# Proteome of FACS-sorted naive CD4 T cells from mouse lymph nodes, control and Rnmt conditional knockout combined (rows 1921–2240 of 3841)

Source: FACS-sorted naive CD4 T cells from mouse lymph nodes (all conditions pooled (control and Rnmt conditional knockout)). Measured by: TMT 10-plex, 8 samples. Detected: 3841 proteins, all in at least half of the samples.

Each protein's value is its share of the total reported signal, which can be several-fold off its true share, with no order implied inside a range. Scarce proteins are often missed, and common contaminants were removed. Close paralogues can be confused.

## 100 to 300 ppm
symbol	protein_name
Aarsd1	Alanyl-tRNA editing protein Aarsd1
Actr10	Actin-related protein 10
Ap2a1	AP-2 complex subunit alpha-1
Atp1b3	Sodium/potassium-transporting ATPase subunit beta-3
Atxn10	Ataxin-10
Brf1	Transcription factor IIIB 90 kDa subunit
Cdk2	Cyclin-dependent kinase 2
Chuk	Inhibitor of nuclear factor kappa-B kinase subunit alpha
Ctss	Cathepsin S
Cyb5r3	NADH-cytochrome b5 reductase 3
Dnttip2	Deoxynucleotidyltransferase terminal-interacting protein 2
Exosc7	Exosome complex exonuclease RRP42
Focad	Focadhesin
Fxr1	RNA-binding protein FXR1
Gbe1	1,4-alpha-glucan-branching enzyme
Gfus	GDP-L-fucose synthase
Ggt5	Glutathione hydrolase 5 proenzyme
Gnl1	Guanine nucleotide-binding protein-like 1
H2ac12/H2ac15/Hist1h2af/…	Histone H2A type 1-H
Hnrnpd	Heterogeneous nuclear ribonucleoprotein D0
Jak3	Tyrosine-protein kinase JAK3
Kansl3	KAT8 regulatory NSL complex subunit 3
Lpxn	Leupaxin
Lsm11	U7 snRNA-associated Sm-like protein LSm11
Mapk14	Mitogen-activated protein kinase 14
Mia3	Transport and Golgi organization protein 1 homolog
Mob3a	MOB kinase activator 3A
Mre11	Double-strand break repair protein MRE11
Mrps30	Large ribosomal subunit protein mL65
Nemf	Ribosome quality control complex subunit NEMF
Nle1	Notchless protein homolog 1
Nol6	Nucleolar protein 6
Nr2c2	Nuclear receptor subfamily 2 group C member 2
Pgam1	Phosphoglycerate mutase 1
Rab3gap1	Rab3 GTPase-activating protein catalytic subunit
Rabep2	Rab GTPase-binding effector protein 2
Rars2	Probable arginine--tRNA ligase, mitochondrial
Riox2	Ribosomal oxygenase 2
Ripk1	Receptor-interacting serine/threonine-protein kinase 1
Rnf181	E3 ubiquitin-protein ligase RNF181
Slc25a24	Mitochondrial adenyl nucleotide antiporter SLC25A24
Spen	Msx2-interacting protein
Srpra	Signal recognition particle receptor subunit alpha
Stard3	StAR-related lipid transfer protein 3
Stx8	Syntaxin-8
Sugp1	SURP and G-patch domain-containing protein 1
Tent4b	Terminal nucleotidyltransferase 4B
Tmed10	Transmembrane emp24 domain-containing protein 10
Tom1	Target of Myb1 membrane trafficking protein
Tssc4	U5 small nuclear ribonucleoprotein TSSC4
Uba3	NEDD8-activating enzyme E1 catalytic subunit
Ubxn6	UBX domain-containing protein 6
Vps28	Vacuolar protein sorting-associated protein 28 homolog
Znfx1	NFX1-type zinc finger-containing protein 1

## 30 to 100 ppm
gene	protein_name
Abcg1	ATP-binding cassette sub-family G member 1
Abr	Active breakpoint cluster region-related protein
Abraxas1	BRCA1-A complex subunit Abraxas 1
Acaca	Acetyl-CoA carboxylase 1
Acbd3	Golgi resident protein GCP60
Acsl5	Long-chain-fatty-acid--CoA ligase 5
Actr1b	Beta-centractin
Adam17	Disintegrin and metalloproteinase domain-containing protein 17
Adar	Double-stranded RNA-specific adenosine deaminase
Adh1	Alcohol dehydrogenase 1
Agps	Alkyldihydroxyacetonephosphate synthase, peroxisomal
Aldh16a1	Aldehyde dehydrogenase family 16 member A1
Apaf1	Apoptotic protease-activating factor 1
Apobec3	DNA dC->dU-editing enzyme APOBEC-3
Araf	Serine/threonine-protein kinase A-Raf
Arih2	E3 ubiquitin-protein ligase ARIH2
Art2b	T-cell ecto-ADP-ribosyltransferase 2
Atg16l1	Autophagy-related protein 16-1
Atg3	Ubiquitin-like-conjugating enzyme ATG3
Atg7	Ubiquitin-like modifier-activating enzyme ATG7
Auh	Methylglutaconyl-CoA hydratase, mitochondrial
Bag5	BAG family molecular chaperone regulator 5
Bcas2	Pre-mRNA-splicing factor SPF27
Bcl2l13	Bcl-2-like protein 13
Bicd2	Protein bicaudal D homolog 2
Bop1	Ribosome biogenesis protein BOP1
Brd7	Bromodomain-containing protein 7
Brix1	Ribosome biogenesis protein BRX1 homolog
C2cd5	C2 domain-containing protein 5
Card11	Caspase recruitment domain-containing protein 11
Cd3g	T-cell surface glycoprotein CD3 gamma chain
Chmp3	Charged multivesicular body protein 3
Chmp4b	Charged multivesicular body protein 4b
Clint1	Clathrin interactor 1
Clptm1	Putative lipid scramblase CLPTM1
Clybl	Citramalyl-CoA lyase, mitochondrial
Cmc2	COX assembly mitochondrial protein 2 homolog
Commd9	COMM domain-containing protein 9
Cpne3	Copine-3
Crat	Carnitine O-acetyltransferase
Csnk2a2	Casein kinase II subunit alpha'
Cstf2	Cleavage stimulation factor subunit 2
Ctc1	CST complex subunit CTC1
Ctps2	CTP synthase 2
Cwc27	Spliceosome-associated protein CWC27 homolog
Dcaf8	DDB1- and CUL4-associated factor 8
Ddt	D-dopachrome decarboxylase
Dennd4b	DENN domain-containing protein 4B
Derl1	Derlin-1
Dffa	DNA fragmentation factor subunit alpha
Dhx36	ATP-dependent DNA/RNA helicase DHX36
Dimt1	Dimethyladenosine transferase
Dis3l	DIS3-like exonuclease 1
Dlat	Dihydrolipoyllysine-residue acetyltransferase component of pyruvate dehydrogenase complex, mitochondrial
Dmap1	DNA methyltransferase 1-associated protein 1
Drap1	Dr1-associated corepressor
Dtymk	Thymidylate kinase
E2f4	Transcription factor E2F4
Echdc1	Ethylmalonyl-CoA decarboxylase
Eef1akmt1	EEF1A lysine methyltransferase 1
Eif3m	Eukaryotic translation initiation factor 3 subunit M
Eif4a2	Eukaryotic initiation factor 4A-II
Eif6	Eukaryotic translation initiation factor 6
Ell	RNA polymerase II elongation factor ELL
Elmo2	Engulfment and cell motility protein 2
Elmod2	ELMO domain-containing protein 2
Elp3	Elongator complex protein 3
Emc1	ER membrane protein complex subunit 1
Enoph1	Enolase-phosphatase E1
Ero1a	ERO1-like protein alpha
Ewsr1	RNA-binding protein EWS
Exoc3	Exocyst complex component 3
Exoc7	Exocyst complex component 7
Exosc3	Exosome complex component RRP40
Exosc9	Exosome complex component RRP45
Faim	Fas apoptotic inhibitory molecule 1
FAM120A	Constitutive coactivator of PPAR-gamma-like protein 1
Fcf1	rRNA-processing protein FCF1 homolog
Fmo5	Flavin-containing monooxygenase 5
Fn1	Fibronectin
Frmd8	FERM domain-containing protein 8
Fyttd1	UAP56-interacting factor
G3bp2	Ras GTPase-activating protein-binding protein 2
Galnt2	Polypeptide N-acetylgalactosaminyltransferase 2
Get4	Golgi to ER traffic protein 4 homolog
Gfer	FAD-linked sulfhydryl oxidase ALR
Gfpt1	Glutamine--fructose-6-phosphate aminotransferase [isomerizing] 1
Git1	ARF GTPase-activating protein GIT1
Gle1	mRNA export factor GLE1
Glrx3	Glutaredoxin-3
Gne	Bifunctional UDP-N-acetylglucosamine 2-epimerase/N-acetylmannosamine kinase
Gnl2	Nucleolar GTP-binding protein 2
Gnl3	Guanine nucleotide-binding protein-like 3
Golga4	Golgin subfamily A member 4
Golph3	Golgi phosphoprotein 3
Gorasp2	Golgi reassembly-stacking protein 2
Gpx4	Phospholipid hydroperoxide glutathione peroxidase GPX4
Guk1	Guanylate kinase
Hadh	Hydroxyacyl-coenzyme A dehydrogenase, mitochondrial
Hagh	Hydroxyacylglutathione hydrolase, mitochondrial
Hira	Protein HIRA
Hsd17b8	(3R)-3-hydroxyacyl-CoA dehydrogenase
Iap	IgE-binding protein
Ifi35	Interferon-induced 35 kDa protein homolog
Ifit3	Interferon-induced protein with tetratricopeptide repeats 3
Ifrd1	Interferon-related developmental regulator 1
Ing5	Inhibitor of growth protein 5
Inpp5f	Phosphatidylinositide phosphatase SAC2
Ints7	Integrator complex subunit 7
Ipcef1	Interactor protein for cytohesin exchange factors 1
Irak4	Interleukin-1 receptor-associated kinase 4
Irf2bpl	Probable E3 ubiquitin-protein ligase IRF2BPL
Irf9	Interferon regulatory factor 9
Isg20	Interferon-stimulated gene 20 kDa protein
Itih2	Inter-alpha-trypsin inhibitor heavy chain H2
Itpr1	Inositol 1,4,5-trisphosphate-gated calcium channel ITPR1
Jak1	Tyrosine-protein kinase JAK1
Kdm2a	Lysine-specific demethylase 2A
Khnyn	Protein KHNYN
Lamb3	Laminin subunit beta-3
Lgals1	Galectin-1
Lig1	DNA ligase 1
Lrch1	Leucine-rich repeat and calponin homology domain-containing protein 1
Luc7l	Putative RNA-binding protein Luc7-like 1
Man2b1	Lysosomal alpha-mannosidase
Mapkapk2	MAP kinase-activated protein kinase 2
Mapre1	Microtubule-associated protein RP/EB family member 1
Mboat7	Membrane-bound acylglycerophosphatidylinositol O-acyltransferase MBOAT7
Mccc2	Methylcrotonoyl-CoA carboxylase beta chain, mitochondrial
Mcl1	Induced myeloid leukemia cell differentiation protein Mcl-1 homolog
Mdc1	Mediator of DNA damage checkpoint protein 1
Med12	Mediator of RNA polymerase II transcription subunit 12
Mettl13	eEF1A lysine and N-terminal methyltransferase
Mettl3	N(6)-adenosine-methyltransferase catalytic subunit METTL3
Mib1	E3 ubiquitin-protein ligase MIB1
Mid1	E3 ubiquitin-protein ligase Midline-1
Mitd1	MIT domain-containing protein 1
Mki67	Proliferation marker protein Ki-67
Mnat1	CDK-activating kinase assembly factor MAT1
Mpp1	55 kDa erythrocyte membrane protein
Mrps31	Small ribosomal subunit protein mS31
Msh3	DNA mismatch repair protein Msh3
Mthfs	5-formyltetrahydrofolate cyclo-ligase
Mtmr9	Myotubularin-related protein 9
Mvd	Diphosphomevalonate decarboxylase
Naa35	N-alpha-acetyltransferase 35, NatC auxiliary subunit
Nck1	SH2/SH3 adapter protein Nck1
Ndufaf3	NADH dehydrogenase [ubiquinone] 1 alpha subcomplex assembly factor 3
Ndufs5	NADH dehydrogenase [ubiquinone] iron-sulfur protein 5
Nek9	Serine/threonine-protein kinase Nek9
Nelfe	Negative elongation factor E
Nfrkb	Nuclear factor related to kappa-B-binding protein
Nit2	Omega-amidase NIT2
Nudt16	U8 snoRNA-decapping enzyme
Oat	Ornithine aminotransferase, mitochondrial
P01852	T-cell receptor beta-1 chain C region
Pak1ip1	p21-activated protein kinase-interacting protein 1
Pak2	Serine/threonine-protein kinase PAK 2
Parvg	Gamma-parvin
Paxbp1	PAX3- and PAX7-binding protein 1
Pcid2	PCI domain-containing protein 2
Pdcl3	Phosducin-like protein 3
Pelp1	Proline-, glutamic acid- and leucine-rich protein 1
Pggt1b	Geranylgeranyl transferase type-1 subunit beta
Pigt	GPI-anchor transamidase component PIGT
Pkn2	Serine/threonine-protein kinase N2
Polr3c	DNA-directed RNA polymerase III subunit RPC3
Pop5	Ribonuclease P/MRP protein subunit POP5
Ppie	Peptidyl-prolyl cis-trans isomerase E
Ppih	Peptidyl-prolyl cis-trans isomerase H
Ppox	Protoporphyrinogen oxidase
Ppp4r2	Serine/threonine-protein phosphatase 4 regulatory subunit 2
Prkdc	DNA-dependent protein kinase catalytic subunit
Prpf38a	Pre-mRNA-splicing factor 38A
Prrc2a	Protein PRRC2A
Psme3	Proteasome activator complex subunit 3
Ptgr2	Prostaglandin reductase 2
Ptpn23	Tyrosine-protein phosphatase non-receptor type 23
Pus3	tRNA pseudouridine(38/39) synthase
Pwp1	Periodic tryptophan protein 1 homolog
Pxn	Paxillin
Pycr2	Pyrroline-5-carboxylate reductase 2
Q3U6N9	UPF0488 protein C8orf33 homolog
Rab27a	Ras-related protein Rab-27A
Rab35	Ras-related protein Rab-35
Rab5b	Ras-related protein Rab-5B
Ran/Rasl2-9	GTP-binding nuclear protein Ran
Ranbp9	Ran-binding protein 9
Rbm34	RNA-binding protein 34
Rbm45	RNA-binding protein 45
Rfc1	Replication factor C subunit 1
Rfc2	Replication factor C subunit 2
Rgs10	Regulator of G-protein signaling 10
Rgs19/Rgs17/Rgs20	Regulator of G-protein signaling 19
Rin3	Ras and Rab interactor 3
Ripk3	Receptor-interacting serine/threonine-protein kinase 3
Rnaseh2b	Ribonuclease H2 subunit B
Rpl35a	Large ribosomal subunit protein eL33
Rraga/Rragb	Ras-related GTP-binding protein A
Rrp1b	Ribosomal RNA processing protein 1 homolog B
Rrp8	Ribosomal RNA-processing protein 8
Rrs1	Ribosome biogenesis regulatory protein homolog
Rsbn1	Lysine-specific demethylase 9
Rsrc2	Arginine/serine-rich coiled-coil protein 2
Rsu1	Ras suppressor protein 1
RtcA	RNA 3'-terminal phosphate cyclase
Runx1	Runt-related transcription factor 1
Sbno1	Protein strawberry notch homolog 1
Scamp3	Secretory carrier-associated membrane protein 3
Scyl1	N-terminal kinase-like protein
Sec63	Translocation protein SEC63 homolog
Seh1l	Nucleoporin SEH1
Sigirr	Single Ig IL-1-related receptor
Sigmar1	Sigma non-opioid intracellular receptor 1
Slc25a4	ADP/ATP translocase 1
Slc27a4	Long-chain fatty acid transport protein 4
Snrpd1	Small nuclear ribonucleoprotein Sm D1
Snx1	Sorting nexin-1
Snx27	Sorting nexin-27
Snx5	Sorting nexin-5
Srgap2	SLIT-ROBO Rho GTPase-activating protein 2
Steep1	STING ER exit protein
Suv39h1	Histone-lysine N-methyltransferase SUV39H1
Tacc1	Transforming acidic coiled-coil-containing protein 1
Tasor	Protein TASOR
Tbc1d10a	TBC1 domain family member 10A
Tecr	Very-long-chain enoyl-CoA reductase
Tesc	Calcineurin B homologous protein 3
Timmdc1	Complex I assembly factor TIMMDC1, mitochondrial
Tle3	Transducin-like enhancer protein 3
Tmlhe	Trimethyllysine dioxygenase, mitochondrial
Tnpo2	Transportin-2
Tomm70	Mitochondrial import receptor subunit TOM70
Top2a	DNA topoisomerase 2-alpha
Trappc5	Trafficking protein particle complex subunit 5
Trappc9	Trafficking protein particle complex subunit 9
Trim25	E3 ubiquitin/ISG15 ligase TRIM25
Trim34a	E3 ubiquitin-protein ligase TRIM34A
Trim65	E3 ubiquitin-protein ligase TRIM65
Tsn	Translin
Tubgcp3	Gamma-tubulin complex component 3
Tut4	Terminal uridylyltransferase 4
Uap1l1	UDP-N-acetylhexosamine pyrophosphorylase-like protein 1
Ubac2	Ubiquitin-associated domain-containing protein 2
Ube2r2	Ubiquitin-conjugating enzyme E2 R2
Ube3c	Ubiquitin-protein ligase E3C
Ubr1	E3 ubiquitin-protein ligase UBR1
Utp11	Probable U3 small nucleolar RNA-associated protein 11
Utp3	Something about silencing protein 10
Vipas39	Spermatogenesis-defective protein 39 homolog
Vps11	Vacuolar protein sorting-associated protein 11 homolog
Vps13b	Intermembrane lipid transfer protein VPS13B
Vps51	Vacuolar protein sorting-associated protein 51 homolog
Vps72	Vacuolar protein sorting-associated protein 72 homolog
Vwa5b1	von Willebrand factor A domain-containing protein 5B1
Wdr11	WD repeat-containing protein 11
Wdr55	WD repeat-containing protein 55
Wiz	Protein Wiz
Xpnpep3	Xaa-Pro aminopeptidase 3
Ythdf2	YTH domain-containing family protein 2
Zcchc8	Zinc finger CCHC domain-containing protein 8
Zfand1	AN1-type zinc finger protein 1
Zhx2	Zinc fingers and homeoboxes protein 2
Zmym2	Zinc finger MYM-type protein 2
Znf598	E3 ubiquitin-protein ligase ZNF598
Zzef1	Zinc finger ZZ-type and EF-hand domain-containing protein 1